9b, ORF9b protein in Severe acute respiratory syndrome coronavirus 2

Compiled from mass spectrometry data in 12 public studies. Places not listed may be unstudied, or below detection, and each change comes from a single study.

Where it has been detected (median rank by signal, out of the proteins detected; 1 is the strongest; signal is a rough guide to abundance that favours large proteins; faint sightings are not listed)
Vero E6 cells (Chlorocebus sabaeus with Severe acute respiratory syndrome coronavirus 2) | no. 190 of 6100 (3 studies, 120 to 310)
A549-ACE2 cells (Homo sapiens with Severe acute respiratory syndrome coronavirus 2) | no. 510 of 5700 (3 studies, 370 to 1500)
A549 cells (Homo sapiens with Severe acute respiratory syndrome coronavirus 2) | no. 570 of 6000 (2 studies, 160 to 980)
Caco-2 cells (Homo sapiens with Severe acute respiratory syndrome coronavirus 2) | no. 620 of 6100 (2 studies, 470 to 770)
Calu-3 cells (Homo sapiens with Severe acute respiratory syndrome coronavirus 2) | no. 820 of 7400 (2 studies, 330 to 1300)
HK-2 cells (Homo sapiens with Severe acute respiratory syndrome coronavirus 2) | no. 720 of 4300 (1 study)
bronchial epithelial cells (Homo sapiens with Severe acute respiratory syndrome coronavirus 2) | no. 820 of 5400 (1 study)
SK-N-SH cells (Homo sapiens with Severe acute respiratory syndrome coronavirus 2) | no. 780 of 4600 (1 study)
AC16 cells (Homo sapiens with Severe acute respiratory syndrome coronavirus 2) | no. 780 of 4400 (1 study)
Huh7 cells (Homo sapiens with Severe acute respiratory syndrome coronavirus 2) | no. 880 of 4200 (1 study)
A549-hACE2 cells (Homo sapiens with Severe acute respiratory syndrome coronavirus 2) | no. 2100 of 6700 (1 study)
bronchial epithelial cells (Homo sapiens with Severe acute respiratory syndrome-related coronavirus) | no. 2100 of 5400 (1 study)
293T cells (Homo sapiens with Severe acute respiratory syndrome coronavirus 2) | no. 5100 of 7600 (1 study)

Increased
human 293T cells; SARS-CoV-2 infection (24 h) vs mock: 3.1x (n=3)
human A549-ACE2 cells; SARS-CoV-2 infection (6 h) vs mock: quantified only in SARS-CoV-2 6 h (n=4)
human A549-ACE2 cells; SARS-CoV-2 infection (24 h) vs mock: quantified only in SARS-CoV-2 24 h (n=4)
human A549-ACE2 cells; SARS-CoV-2 infection (24 h) vs uninfected: 9.3x (n=2)
human A549-hACE2 cells; SARS-CoV-2 infection vs mock infection, both with DMSO: 3.8x (n=2)
human stem cell-derived lung alveolar type II epithelial cells; wild-type SARS-CoV-2 infection (48 h) vs uninfected: 200x (n=3)
primary normal human bronchial epithelial cells (NHBE) grown in culture; DZNep vs vehicle, SARS-CoV infected: 1.9x (n=6)
primary normal human bronchial epithelial cells (NHBE) grown in culture; SARS-CoV-2 infection vs mock, both vehicle-treated: 3.1x (n=6)
human Caco-2 cells; SARS-CoV-2 infection (24 h) vs mock: 4.8x (n=3)
human Calu-3 cells; SARS-CoV-2 infection (24 h) vs mock: 11x (n=3)
human Huh7 cells; SARS-CoV-2 infection (24 h) vs mock: 1.8x (n=3)
Vero E6 African green monkey kidney cells; SARS-CoV-2 infection (24 h) vs mock: 37x (n=3)

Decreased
human A549-ACE2 cells; DZNep vs vehicle, SARS-CoV-2 infected: 5.9x (n=4)
human A549-hACE2 cells; UNC0642 vs DMSO, SARS-CoV-2 infected: 1.4x (n=2)
human stem cell-derived lung alveolar type II epithelial cells; nsp15 H235A EndoU mutant vs wild-type SARS-CoV-2 (72 h): 2.8x (n=3)
human stem cell-derived lung alveolar type II epithelial cells; nsp15 K290A EndoU mutant vs wild-type SARS-CoV-2 (72 h): 5.7x (n=3)
Vero E6 cells; 50 nM plitidepsin vs untreated, SARS-CoV-2 infected cells: 15x (n=3)

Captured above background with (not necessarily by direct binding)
anti-HA pull-downs from human A549 cells expressing HA-tagged viral proteins; HA-SARS-CoV ORF9b pull-down vs control pull-down: quantified only in SARS ORF9b (n=4)
co-immunoprecipitations from human A549-ACE2 cells; anti-SND1 pull-down vs IgG, SARS-CoV-2 infected cells: 3x (n=2)

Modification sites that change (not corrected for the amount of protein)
K40 ubiquitination (GlyGly-Lys) (P0DTD2): human A549-ACE2 cells; SARS-CoV-2 infection (24 h) vs mock: quantified only in SARS-CoV-2 24 h (n=4)
K59 ubiquitination (GlyGly-Lys) (P0DTD2): human A549-ACE2 cells; SARS-CoV-2 infection (24 h) vs mock: quantified only in SARS-CoV-2 24 h (n=4)
K67 ubiquitination (GlyGly-Lys) (P0DTD2): human A549-ACE2 cells; SARS-CoV-2 infection (24 h) vs mock: quantified only in SARS-CoV-2 24 h (n=4)
K80 ubiquitination (GlyGly-Lys) (P0DTD2): human A549-ACE2 cells; SARS-CoV-2 infection (24 h) vs mock: quantified only in SARS-CoV-2 24 h (n=4)
K97 ubiquitination (GlyGly-Lys) (P0DTD2): human A549-ACE2 cells; SARS-CoV-2 infection (24 h) vs mock: quantified only in SARS-CoV-2 24 h (n=4)